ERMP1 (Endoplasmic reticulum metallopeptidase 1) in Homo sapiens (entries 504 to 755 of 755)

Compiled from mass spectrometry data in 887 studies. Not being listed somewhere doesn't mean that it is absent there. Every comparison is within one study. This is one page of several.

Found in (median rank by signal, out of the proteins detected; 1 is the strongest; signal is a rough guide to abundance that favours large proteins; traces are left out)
KBM-7 cells; no. 4300 of 7500 (1 study)
1BR3-hTERT cells; no. 4200 of 7400 (1 study)
aortic smooth muscle cells; no. 3600 of 5300 (1 study)
Jurkat cells; no. 4500 of 8300 (2 studies, 3900 to 5100)
differentiated neural progenitor cells; no. 3800 of 5900 (1 study)
iPSC-derived microglia; no. 4100 of 6700 (2 studies)
blastocyst; no. 3800 of 5800 (1 study)
SK-MEL-2 cells; no. 4200 of 6600 (1 study)
bone marrow mesenchymal stem cells; no. 4400 of 7100 (1 study)
iPSC-derived midbrain dopaminergic neurons; no. 4300 of 6800 (2 studies, 3700 to 5000)
choroid plexus organoids; no. 4200 of 6300 (1 study)
BE(2)-C cells; no. 4600 of 7400 (1 study)
A-498 cells; no. 4600 of 7400 (1 study)
colon cancer cells; no. 4200 of 6100 (1 study)
Ewing sarcoma cells; no. 4600 of 7300 (1 study)
midbrain organoids; no. 4300 of 6300 (1 study)
fibroblasts; no. 4800 of 7600 (1 study)
WM239A cells; no. 4800 of 7100 (1 study)
NCI-H2030 cells; no. 5100 of 7900 (1 study)
HFFF-TERT fibroblasts (Homo sapiens with Human betaherpesvirus 5); no. 5200 of 7800 (1 study)
SK-N-BE(2) cells; no. 5300 of 7600 (1 study)
SK-MEL-147 cells; no. 5500 of 8000 (1 study)
glioma stem cells; no. 5700 of 8500 (2 studies, 4700 to 6800)
lymphoma cell lines; no. 6100 of 9100 (1 study)

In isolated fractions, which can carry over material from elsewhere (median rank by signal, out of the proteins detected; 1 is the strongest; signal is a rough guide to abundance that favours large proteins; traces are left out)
SK-BR-3 cells, membranes; no. 99 of 2500 (1 study)
metastatic melanoma tissue, extracellular vesicles; no. 280 of 6000 (1 study)
RT4 cells, amyloid fraction; no. 150 of 1300 (1 study)
Caco-2 cells, membranes; no. 210 of 2600 (1 study)
skin, amyloid fibril extract; no. 190 of 1900 (1 study)
N/TERT keratinocytes, cell surface; no. 250 of 2800 (1 study)
kidney tubulointerstitium, cellular fraction; no. 230 of 2000 (1 study)
A549 cells, late endosomes (Homo sapiens with Influenza A virus); no. 460 of 7200 (1 study)
HEK293T cells, REEP5-positive ER membrane vesicles; no. 340 of 3700 (1 study)
retinal pigment epithelium, mitochondria-enriched fraction; no. 360 of 4100 (1 study)
PNT2 cells, membranes; no. 360 of 3000 (1 study)
THP-1 macrophages, lipid droplets; no. 270 of 1600 (1 study)
A549 cells, early endosomes (Homo sapiens with Influenza A virus); no. 600 of 7400 (1 study)
glomerulus, cellular fraction; no. 380 of 2300 (1 study)
MCF7 cells, membrane and organelle fraction; no. 360 of 1800 (1 study)
P493-6 cells, membranes; no. 450 of 2700 (1 study)
lung adenocarcinoma cell lines, membranes; no. 410 of 2200 (1 study)
SHEP21N cells, membranes; no. 500 of 3200 (1 study)
trophectoderm stem cells, cell surface; no. 300 of 1000 (1 study)
T47D cells, mitochondria; no. 490 of 2100 (1 study)
HEK293 cells, mitochondria; no. 950 of 7000 (2 studies, 550 to 1400)
NCI-H358 tumoroids, extracellular matrix extract; no. 680 of 2500 (1 study)
NCI-H358 cells in decellularized lung scaffold, extracellular matrix extract (Homo sapiens with Rattus norvegicus); no. 760 of 3000 (1 study)
MIA PaCa-2 cells, membranes; no. 670 of 2300 (1 study)
spinal cord, synaptoneurosomes; no. 1000 of 5500 (1 study)
retina, RIPA buffer extract; no. 960 of 4600 (1 study)
HCT116 cells, membranes; no. 690 of 2400 (1 study)
cerebral cortex, microvessels; no. 1100 of 6100 (1 study)
hippocampus, lysis buffer extract; no. 960 of 4300 (1 study)
HCT116 cells, nucleus; no. 1000 of 4700 (1 study)
glioblastoma cells, mitochondria-associated membranes; no. 1400 of 7500 (1 study)
HEK293T cells, microsomes; no. 1300 of 6400 (1 study)
hippocampus, RIPA buffer extract; no. 1100 of 4200 (1 study)
LNCaP cells, extracellular vesicles; no. 1100 of 3800 (1 study)
brain white matter, myelin; no. 1200 of 4600 (1 study)
Huh7 cells, cytoplasm; no. 1400 of 5700 (1 study)
PC-3 cells, membranes; no. 1300 of 4600 (1 study)
HEK293 cells, chromatin; no. 1300 of 4500 (1 study)
foreskin fibroblasts, cytoplasm; no. 1600 of 5900 (1 study)
LAPC-4 cells, extracellular vesicles; no. 1600 of 5600 (1 study)

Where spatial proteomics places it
endoplasmic reticulum; U2OS cells, Flp-In 293 cells, MRC-5 cells, fibroblasts, HFFF2 cells, liver, HEK293 cells, SGBS adipocytes, THP-1 cells, iNeurons, CFBE41o- cells, A549 cells

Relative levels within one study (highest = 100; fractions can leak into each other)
biliary tract cancer cell lines 100, breast cancer cell lines 93, upper aerodigestive tract cancer cell lines 87, esophagus cancer cell lines 79, down to autonomic ganglia cancer cell lines 20
HCC70 cells 100, HCC1954 cells 62, SK-BR-3 cells 47, MCF7 cells 43, down to LCC2 cells 27
HCC1419 cells 100, MCF7 cells 63, HCC38 cells 60, BT-20 cells 59, down to MDA-MB-157 cells 28
HT-29 cells 100, induced pluripotent stem cells 37, RKO cells 21
embryoid bodies 100, embryonic stem cells 57, foreskin fibroblasts 48
UT-7 cells 100, MM1 cells 81, SET-2 cells 70, Mono-Mac-6 cells 64, down to OCI-AML3 cells 1
SH-4 cells 100, RPMI-7951 cells 87, G-361 cells 79, SK-MEL-1 cells 73, down to SK-MEL-3 cells 19
TALL-104 cells 100, TMD5 cells 53, KOPN-8 cells 53, Kasumi-10 cells 46, down to DND-41 cells 13
TT cells 100, SU.86.86 cells 75, KYSE-270 cells 32, COR-L24 cells 12
fractions of trophectoderm stem cells: nanovesicles 100, whole 13, extracellular vesicles 7
CAL-33 cells 100, HEK293T cells 14, SK-N-AS cells 10, Jurkat cells 4
HuH-6 cells 100, HepG2 cells 93, PLC/PRF/5 cells 67, Hep3B cells 66, down to HLE cells 7
MCF7 cells 100, A431 cells 53, SK-MEL-2 cells 36, NCI-H1975 cells 32, down to Jurkat cells 3
HPAC cells 100, Panc 10.05 cells 75, MIA PaCa-2 cells 57, AsPC-1 cells 40, down to SW1990 cells 6
MCF7 cells 100, HepG2 cells 74, A549 cells 68, LNCaP cells 53, down to RKO cells 6
Huh-6 cells 100, HepG2 cells 93, PLC/PRF/5 cells 67, Hep3B cells 66, down to HLE cells 7
GIN31 cells 100, astrocytes 82, GIN8 cells 60, GIN28 cells 42
KURAMOCHI cells 100, OVSAHO cells 93, IGROV1 cells 86, NIH:OVCAR-3 cells 62, down to ES-2 cells 21
fractions of neural stem cells: nucleus 100, whole 85, cytosol 45
fractions of HEK293T cells: REEP5-positive ER membrane vesicles 100, microsomes 19, whole 14
fractions of HEK293T cells: SEC61b-positive ER membrane vesicles 100, microsomes 24, whole 11
fractions of MDA-MB-231 cells: large extracellular vesicles 100, motile vesicles 99, blebbisomes 38, small extracellular vesicles 6

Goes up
22Rv1 prostate cancer cells vs benign RWPE-1 cells, both in MEM, in human 22Rv1 prostate cancer cells vs human RWPE-1 benign prostate epithelial cells: 2.4x (n=3)
gemcitabine plus JNK-IN-8 vs gemcitabine alone, in human A375 melanoma cells: 1.5x (n=3)
riboflavin-deficient vs 1 µM riboflavin medium, 144 h, in human A375 melanoma cells: 1.5x (n=5)
RTCB knockout vs non-targeting control, both pre-treated with interferon alpha, in human A549 lung adenocarcinoma cells pre-treated with interferon alpha: 1.5x (n=4)
PRDX6 knockdown vs control siRNA, in human A549 lung carcinoma cells: 2.1x (n=3)
PRDX6 knockdown vs control siRNA, both with 4 Gy ionizing radiation, in human A549 lung carcinoma cells: 1.7x (n=3)
osteogenic induction for 14 days vs growth medium (day 0), mock control cells, in human ASC/TERT1 adipose-derived mesenchymal stem cells carrying an empty vector: 2.4x (n=3)
100 µM paraquat (24 h) vs untreated, in primary human brain microvascular endothelial cells expanded in culture: 1.9x (n=3)
triple-negative breast tumor vs matched adjacent non-tumor tissue, in surgically resected breast tissue from patients with triple-negative breast cancer: 2.4x (n=9)
3D culture vs 2D culture, in human C3A hepatocellular carcinoma cells: 1.6x (n=3)
tazemetostat vs DMSO, wild-type HIV-1 infection, in human CD4+ T cells infected in vitro with wild-type HIV-1: 1.9x (n=6)
conversion into adipocyte-like cells vs non-converted fibroblasts, in normal human dermal fibroblasts cultured in vitro: 2.2x (n=6)
14 days of differentiation (PBS) vs undifferentiated, in human neural stem cells differentiated in culture for 14 days vs human neural stem cells in culture: 1.5x (n=3)
120 days of differentiation vs undifferentiated stem cells, in human neocortex-derived neuroepithelial stem cell cultures: 2.9x (n=2)
embryoid body differentiation vs undifferentiated stem cells, in embryoid bodies differentiated from human HS980 embryonic stem cells vs human HS980 embryonic stem cells: 1.7x (n=3)
doxycycline-induced EWSR1-FLI1 knockdown vs untreated, in human EW-1 Ewing sarcoma cells with doxycycline-inducible EWSR1-FLI1 shRNA: 1.5x (n=3)
BRG1 knockout after 8 months vs early time point, in human HCT116 colorectal cancer cells: 1.3x (n=2)
MRPS31 knockout vs wild type, in human HEK293 cells: 1.9x (n=4)
COX6B1 knockout vs wild type, in human HEK293 cells: 1.7x (n=3)
ATP5F1B knockout vs wild type, in human HEK293 cells: 1.9x (n=3)
chronic heat stress 39 °C for 4 days vs 37 °C, wild type, in human HEK293T cells: 2x (n=3)
chronic heat stress 39 °C for 4 days vs 37 °C, Hsp90α knockout, in human HEK293T cells: 2x (n=3)
chronic heat stress 39 °C for 4 days vs 37 °C, Hsp90β knockout, in human HEK293T cells: 2.1x (n=3)
DMAC1 knockout vs wild type, in human HEK293T cells: 1.5x (n=3)
serum-free substitute vs fetal bovine serum at seeding, 1 week culture, in 3D spheroids of primary human hepatocytes: 1.6x (n=4)
serum-free substitute vs fetal bovine serum at seeding, 3 weeks culture, in 3D spheroids of primary human hepatocytes: 1.5x (n=4)
venetoclax-azacitidine resistant subline vs parental, in human HL-60 acute myeloid leukemia cells: 1.5x (n=4)
RSL3 vs vehicle (DMSO), in human HT-1080 fibrosarcoma cells: 1.4x (n=3)
PHD2 and GSTP1 double knockout vs control, in human HT29 colorectal cancer cells: 2.1x (n=3)
replicative senescent vs proliferative, in NP-40-insoluble fraction of human IMR90 lung fibroblasts: 1.8x (n=4)
replicative senescent vs proliferative, both ATP-supplemented, in NP-40-insoluble fraction of human IMR90 lung fibroblasts: 1.7x (n=4)
replicative senescent vs proliferative, in NP-40-soluble fraction of human IMR90 lung fibroblasts: 1.6x (n=4)
replicative senescent vs proliferative, both ATP-supplemented, in NP-40-soluble fraction of human IMR90 lung fibroblasts: 1.6x (n=4)
replicative senescent vs proliferative, in total lysate of human IMR90 lung fibroblasts: 1.7x (n=4)
serum starvation (0.01% FBS, 1 day) vs complete medium, in proliferative early-passage human IMR90 lung fibroblasts: 1.9x (n=3)
replicative senescence vs proliferative, in human IMR90 lung fibroblasts: 1.6x (n=4)
induced hepatocytes vs iPSCs, both control, in induced hepatocytes differentiated from human iPSCs in culture vs human induced pluripotent stem cells: 6.4x (n=5)
ATG12 knockout vs wild type, in human H9 embryonic stem cell-derived induced neurons at day 20 of differentiation: 1.3x (n=4)
day 60 vs day 5 of maturation, wild type, in human iPSC-derived cardiomyocytes: 1.7x (n=3)
day 60 vs day 5 of maturation, cTnC D65A mutant, in human iPSC-derived cardiomyocytes: 3.2x (n=3)
day 17 of differentiation vs day 0, in human induced pluripotent stem cells differentiated into keratinocytes in culture: 3.5x (n=5)
day 4 of differentiation vs day 0 iPSCs, in human Ff-I01 iPSCs differentiated into hepatocyte-like cells in 2D culture: 1.8x (n=2)
day 7 of differentiation vs day 0 iPSCs, in human Ff-I01 iPSCs differentiated into hepatocyte-like cells in 2D culture: 2.6x (n=3)
day 9 of differentiation vs day 0 iPSCs, in human Ff-I01 iPSCs differentiated into hepatocyte-like cells in 2D culture: 2.9x (n=3)
day 11 of differentiation vs day 0 iPSCs, in human Ff-I01 iPSCs differentiated into hepatocyte-like cells in 2D culture: 4.4x (n=3); this study has 3 more such comparisons
PMA vs untreated, in SNORD127-inactivated cells, in human K562 cells with SNORD127 gene inactivated: 1.5x (n=3)
LIN28A overexpression vs empty vector, in human K562 cells stably transduced with a lentiviral vector: 1.3x (n=3)
differentiation day 2 (48 h) vs proliferating myoblasts (day -1), in immortalized human KM155C25 skeletal muscle satellite cells: 1.5x (n=3)
differentiation day 3 (72 h) vs proliferating myoblasts (day -1), in immortalized human KM155C25 skeletal muscle satellite cells: 1.6x (n=3)
differentiation day 4 (96 h) vs proliferating myoblasts (day -1), in immortalized human KM155C25 skeletal muscle satellite cells: 1.6x (n=3)
hepatocellular carcinoma tumor vs adjacent non-tumor tissue, in liver tissue from patients with hepatocellular carcinoma: 3.3x (n=124)
hepatocellular carcinoma tumor vs adjacent non-tumorous liver, in immune cell-depleted cell pellets (tumor, hepatocyte and stromal cells) from liver tissue of patients with hepatocellular carcinoma: 1.6x (n=29)
LNCaP prostate cancer cells vs benign RWPE-1 cells, both in MEM, in human LNCaP prostate cancer cells vs human RWPE-1 benign prostate epithelial cells: 2.1x (n=3)
compound T (48 h) vs DMSO, in human LNCaP cells: 1.6x (n=3)
CL1-5 cell line vs CL1-0 cell line, in membrane proteins from human lung adenocarcinoma cell lines: 3.5x (n=3)
tamoxifen-resistant (TAMR) vs parental, both serum-starved and unstimulated, in human MCF7 breast cancer cells: 1.6x (n=3)
tamoxifen-resistant (TAMR) cells with 4-hydroxytamoxifen vs parental cells in normal medium, in human MCF7 breast cancer cells: 1.6x (n=3)
cisplatin-resistant vs cisplatin-sensitive, in human MDA-MB-231 triple-negative breast cancer cells: 1.5x (n=3)
palbociclib (7 days) vs DMSO, in serum-containing medium, in human MDA-MB-231 breast cancer cells: 1.5x (n=2)
palbociclib (7 days) vs DMSO, serum-free medium for the last 24 h, in human MDA-MB-231 breast cancer cells: 1.4x (n=3)
radioresistant vs parental (radiosensitive), in human MDA-MB-231 triple-negative breast cancer cells: 5.3x (n=3)
interleukin-4 (M2a polarisation) vs M-CSF-only control, in surface proteins of human monocyte-derived macrophages differentiated in culture from CD14+ blood monocytes: 2.9x (n=2)
IGF1 supplementation vs none, day 9 of differentiation, in primary human myotubes differentiated in culture from skeletal muscle myoblasts in serum-free medium: 2x (n=4)
DOT1L inhibitor plus EZH2 inhibitor vs DMSO, in human OCI-Ly18 diffuse large B cell lymphoma cells: 1.7x (n=4)
RMC-7977 (168 h) vs DMSO, in human PANC-1 pancreatic cancer cells: 2.7x (n=3)
pancreatoblastoma vs normal, in formalin-fixed paraffin-embedded pancreas tissue from people: 7.1x (n=9)
pancreatic ductal adenocarcinoma vs normal, in formalin-fixed paraffin-embedded pancreas tissue from people: 2.2x (n=9)
day 59 duct-like organoids vs day 13 pancreatic progenitors, in pancreatic cells differentiated in vitro from human embryonic stem cell line HUES8: 1.4x (n=3)
5 uM brequinar (24 h) vs DMSO, in human PaTu-8988T pancreatic cancer cells: 1.4x (n=3)
long-term zinc treatment vs untreated, in human PC-3 prostate cancer cells: 2.5x (n=3)
PC3 prostate cancer cells vs benign RWPE-1 cells, both in MEM, in human PC3 prostate cancer cells vs human RWPE-1 benign prostate epithelial cells: 2.7x (n=3)
signet ring carcinoma cells vs non-cancerous epithelial cells, in laser-microdissected cells from formalin-fixed prostate tissue of a patient with signet ring cell carcinoma: 3x (n=3)
doxycycline-induced EWSR1-FLI1 knockdown vs untreated, in human RD-ES Ewing sarcoma cells with doxycycline-inducible EWSR1-FLI1 shRNA: 1.8x (n=3)
day 3 vs day 0 of neuronal induction, 2D culture, in human ReNcell neural stem cells differentiated into neurons: 1.6x (n=2)
day 8 vs day 0 of neuronal induction, 2D culture, in human ReNcell neural stem cells differentiated into neurons: 1.9x (n=2)
day 18 vs day 0 of neuronal induction, 2D culture, in human ReNcell neural stem cells differentiated into neurons: 1.9x (n=2)
day 3 vs day 0 of neuronal induction, 3D culture, in human ReNcell neural stem cells differentiated into neurons: 1.7x (n=2)
day 8 vs day 0 of neuronal induction, 3D culture, in human ReNcell neural stem cells differentiated into neurons: 1.6x (n=2)
palbociclib 6 days vs 2 days, in human RPE1 cells arrested in G1 with palbociclib: 1.9x (n=3)
CTCF degradation by IAA (24 h) vs untreated, in human SEM B-cell acute lymphoblastic leukemia cells carrying an auxin-inducible degron on CTCF: 1.6x (n=3)
CTCF degradation by IAA (48 h) vs untreated, in human SEM B-cell acute lymphoblastic leukemia cells carrying an auxin-inducible degron on CTCF: 2.4x (n=3)
heterozygous USP7 knockout vs wild type, differentiated, in human SH-SY5Y neuroblastoma cells: 3x (n=3)
abrocitinib 4 weeks vs before treatment, lesional skin, in skin tape strips from adults with moderate-to-severe atopic dermatitis, abrocitinib arm: 1.8x (n=11)
hypoxia vs normoxia, both at pH 7.4, in human SW1222 colorectal cancer cells: 1.5x (n=3)
hypoxia vs normoxia, both at pH 6.4, in human SW1222 colorectal cancer cells: 2.1x (n=3)
acidic pH 6.4 vs pH 7.4, both in hypoxia, in human SW1222 colorectal cancer cells: 2x (n=3)
PMA-differentiated M0 macrophages vs undifferentiated THP-1 monocytes, in PMA-differentiated human THP-1 macrophages vs human THP-1 cells: 3.8x (n=3)
2% DMSO vs N2B27 medium without DMSO, in human naive pluripotent stem cells differentiated in 2D culture toward trophectoderm: 2.7x
CPSF6 knockdown vs non-silencing control, both at 32 °C, in human U-2 OS osteosarcoma cells: 2.4x (n=4)
CPSF6 knockdown vs non-silencing control, both at 39 °C, in human U-2 OS osteosarcoma cells: 1.5x (n=4)
DON vs untreated, in human U937 promonocytic cells: 1.5x (n=3)
DON plus prostratin vs untreated, in human U937 promonocytic cells: 1.5x (n=3)
aging vs control, in human WI-38 fibroblast cells: 1.9x

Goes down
CR-1-31-B (10 nM, 36 h) vs DMSO, in human A375 melanoma cells: 1.5x (n=4)
EBV infection (2 days) vs uninfected, in primary B cells isolated from human peripheral blood and cultured: 1.5x (n=3)
EBV infection (4 days) vs uninfected, in primary B cells isolated from human peripheral blood and cultured: 1.5x (n=3)
BT-549 triple-negative breast cancer cells vs non-tumorigenic MCF-10A cells, in human BT-549 breast cancer cells vs human MCF-10A breast epithelial cells: 2.3x (n=9)
hESC-macrophage engraftment vs no macrophages, day 3, in engineered cardiac microtissues from human embryonic stem cell-derived cardiomyocytes and fibroblasts: 1.6x (n=7)
day 43 vs day 0 of differentiation, in human cerebral organoids derived from stem cells: 1.5x (n=4)
day 70 vs day 0 of differentiation, in human cerebral organoids derived from stem cells: 1.6x (n=4)
day 120 vs day 0 of differentiation, in human cerebral organoids derived from stem cells: 1.7x (n=4)
TGFB1 (10 ng/mL, 48 h) vs untreated, in human HCCLM3 hepatocellular carcinoma cells: 1.9x (n=3)
GTPBP8 knockout vs wild type, in mitochondria isolated from human HEK293 cells: 2.4x (n=3)
ATP5PD knockout vs wild type, in human HEK293T cells: 1.8x (n=3)
14 days on 3D PDMS scaffolds vs day 0, in CD34-positive hematopoietic stem cells from mobilized peripheral blood of healthy donors, expanded in vitro: 1.9x (n=4)
HNF4A DNA-binding domain deletion vs wild type, at day 16, in immature hepatocytes (day 16 of differentiation) derived from human embryonic stem cells: 2.2x (n=4)
25 µM mitragynine (24 h) vs DMSO vehicle, in human HT-29 colorectal adenocarcinoma cells: 2x (n=5)
50 µM mitragynine (24 h) vs DMSO vehicle, in human HT-29 colorectal adenocarcinoma cells: 1.9x (n=5)
day 6 vs day 0 of neuronal differentiation, in H9 human embryonic stem cells differentiating into induced neurons by NGN2 induction: 1.3x (n=2)
day 12 vs day 0 of neuronal differentiation, in H9 human embryonic stem cells differentiating into induced neurons by NGN2 induction: 1.5x (n=2)
passage 0 vs day 17 of differentiation, in human induced pluripotent stem cells differentiated into keratinocytes in culture: 2.5x (n=5)
day 7 of neuronal differentiation vs undifferentiated iPSCs, in human KOLF2.1J iPSCs differentiated into neurons in culture: 1.7x (n=5)
day 10 of neuronal differentiation vs undifferentiated iPSCs, in human KOLF2.1J iPSCs differentiated into neurons in culture: 2.1x (n=5)
day 14 of neuronal differentiation vs undifferentiated iPSCs, in human KOLF2.1J iPSCs differentiated into neurons in culture: 1.9x (n=5)
day 21 of neuronal differentiation vs undifferentiated iPSCs, in human KOLF2.1J iPSCs differentiated into neurons in culture: 1.6x (n=5)
day 28 of neuronal differentiation vs undifferentiated iPSCs, in human KOLF2.1J iPSCs differentiated into neurons in culture: 1.5x (n=5)
chronic BRAF-inhibitor resistant vs parental, both DMSO-treated, in human K029A melanoma cells: 3x (n=3)
imatinib-resistant ImR vs parental K562, both drug-free, in human K562 chronic myeloid leukemia cells and their imatinib-resistant derivative ImR: 1.5x (n=4)
miR-200c knockout vs wild type, both treated with 5 µM doxorubicin for 6 h, in human MCF7 breast cancer cells: 1.7x (n=3)
MDA-MB-231 triple-negative breast cancer cells vs non-tumorigenic MCF-10A cells, in human MDA-MB-231 breast cancer cells vs human MCF-10A breast epithelial cells: 6x (n=9)
wild-type COX4I1 cDNA vs empty vector, in mitochondria isolated from COX4I1-knockout human MOLM-13 leukemia cells: 1.3x (n=3)
ONECUT2 induction with doxycycline vs uninduced, in human NCI-H510 small cell lung cancer cells with doxycycline-inducible ONECUT2: 1.7x (n=4)
radioresistant OE33R vs parental radiosensitive OE33P, in human OE33 oesophageal adenocarcinoma cells: 2.2x (n=4)
48 h after enzymatic dissociation vs undissociated monolayer, in human induced pluripotent stem cell-derived retinal pigment epithelium monolayers: 1.5x (n=3)
enlarged cells vs contact-inhibited cells, both in palbociclib for 6 days, in human RPE1 cells arrested in G1 with palbociclib: 1.7x (n=3)
differentiated vs undifferentiated, wild type, in human SH-SY5Y neuroblastoma cells: 2.1x (n=3)
32 °C vs 37 °C in non-silencing control cells, in human U-2 OS osteosarcoma cells: 3.3x (n=4)
32 °C vs 37 °C in CPSF6 knockdown cells, in human U-2 OS osteosarcoma cells: 2x (n=4)

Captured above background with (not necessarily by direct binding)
HA-calnexin pull-down vs HA tag alone, mock-infected, in anti-HA pull-downs from human A549 cells constitutively expressing HA-tagged proteins: 14x (n=4)
calnexin-HA pull-down vs untagged-cell pull-down, mock-infected, in anti-HA pull-downs of ER-enriched post-mitochondrial fractions from human A549 cells: 4.5x (n=6)
TXNDC15-GFP pull-down vs control IP, in GFP pull-downs from human cultured epithelial cells: 20x (n=2)
x-alk-IAA probe with UV vs DMSO vehicle, in neutravidin pull-downs of clicked probe-labeled proteins from human epithelial cancer cells: 6.9x (n=4)
x-alk-IAA probe with UV vs without UV, in neutravidin pull-downs of clicked probe-labeled proteins from human epithelial cancer cells: 4.4x (n=4)
x-alk-TA probe with UV vs without UV, in neutravidin pull-downs of clicked probe-labeled proteins from human epithelial cancer cells: 2.9x (n=4)
CD47 pull-down vs control vector, in anti-HA pull-downs from human glioblastoma cells: 2.8x (n=3)
SLC6A8 wild-type pull-down vs GFP alone, in Strep-Tactin pull-downs from human HEK293 Jump-In cells expressing Strep-HA tagged bait: quantified only in SLC6A8 WT (n=2)
ZDHHC20(Y181G) vs wild-type ZDHHC20, both labelled with 18-Bz probe, in probe-labelled, click-enriched proteins from human HEK293T cells overexpressing ZDHHC20: 6.6x (n=4)
GPER1-APEX2 proximity labelling vs APEX2-NES control, in streptavidin pull-downs of biotinylated proteins from human HEK293T cells transiently expressing APEX2 fusion proteins: 4.8x (n=3)
GPER1-APEX2 with estradiol vs APEX2-NES control, in streptavidin pull-downs of biotinylated proteins from human HEK293T cells transiently expressing APEX2 fusion proteins: 4.5x (n=3)
ER-tag anti-HA IP vs control-tag IP, in human HEK293T cells expressing EMC3-mScarlet epitope-tag constructs: 100x (n=3)
PRICKLE2 miniTurboID vs miniTurboID alone, in streptavidin pull-downs of biotinylated proteins from human HEK293 T-REx cells expressing miniTurboID-V5: 6.4x (n=5)
PRICKLE3 miniTurboID vs miniTurboID alone, in streptavidin pull-downs of biotinylated proteins from human HEK293 T-REx cells expressing miniTurboID-V5: 5.8x (n=5)
GFP-TSPN6 pull-down vs GFP alone, in anti-GFP pull-downs from human MCF-7 cells overexpressing GFP-tagged proteins vs anti-GFP pull-downs from human MCF-7 cells overexpressing GFP: 4.5x (n=4)

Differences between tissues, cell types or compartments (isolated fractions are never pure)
late vs early endosomes, infected without amphotericin B, in Homo sapiens A549 cells: 1.6x higher (n=3)
density fraction 4 (endo-lysosomal-enriched EVs) vs fraction 1 (plasma membrane-enriched EVs), in extracellular vesicles isolated by density gradient from postmortem brain tissue of individuals with Alzheimer's disease: 1.7x higher (n=8)
density fraction 7 (mitochondria-enriched EVs) vs fraction 4 (endo-lysosomal-enriched EVs), in extracellular vesicles isolated by density gradient from postmortem brain tissue of individuals with Alzheimer's disease: 1.8x higher (n=8)
MAIT cells vs non-MAIT CD8+ T cells, in FACS-sorted T cell populations from peripheral blood of healthy adult volunteers: quantified only in MAIT cells (n=3)
membrane/organelle fraction vs cytosol, resting cells, in Homo sapiens CD4+ T cells: 5x higher (n=3)
isolated cerebral vessels vs bulk cortical tissue, in cortical brain tissue of healthy adult humans: 4.4x higher (n=4)
cultured fibroblasts vs cultured keratinocytes, in Homo sapiens: 2.7x lower (n=5)
microsomes vs cell lysate, in human HEK293T cells expressing cleavable epitope-tagged REEP5: 1.3x higher (n=3)
microsomes vs cell lysate, in human HEK293T cells expressing cleavable epitope-tagged SEC61b: 1.8x higher (n=3)
HepG2 cells vs PH5CH hepatocytes, in Homo sapiens: 9x higher (n=3)
HT-29 cells vs iPSCs, in Homo sapiens: 2.7x higher (n=3)
KURAMOCHI vs NIHOVCAR3 cells, in Homo sapiens: 1.6x higher (n=6)
KURAMOCHI vs CAOV3 cells, in Homo sapiens: 2x higher (n=6)
MCF-7 vs HEK293 cells, in Homo sapiens: 3.2x higher (n=3)
MoVes vs small EVs, in extracellular vesicles from human MDA-MB-231 breast cancer cells: 17x higher (n=3)
nucleus vs cytosol, in human neural stem cells: 2x higher (n=4)
ductal organoids vs exocrine tissue, in Homo sapiens: 3.3x higher (n=2)
extruded nanovesicles vs whole cell lysate, in Homo sapiens trophectoderm stem cells: 5.3x higher (n=5)

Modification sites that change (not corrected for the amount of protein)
K572 acetylation (Q7Z2K6): MS-275 (3 µM, 24 h) vs untreated, in human HAP1 cells: 1.4x higher (n=3)
S44 phosphorylation (Q7Z2K6): vvDD-IL2 vaccinia virus infection vs mock, in human PANC-1 pancreatic carcinoma cells: 1.6x higher (n=4)
S53 phosphorylation (Q7Z2K6): okadaic acid vs untreated, in human retinal pigment epithelial cells: 1.4x lower (n=3)
S53 phosphorylation (Q7Z2K6): MRTX1257 (72 h) vs DMSO, in human SW837 colorectal cancer cells: 1.8x higher (n=4)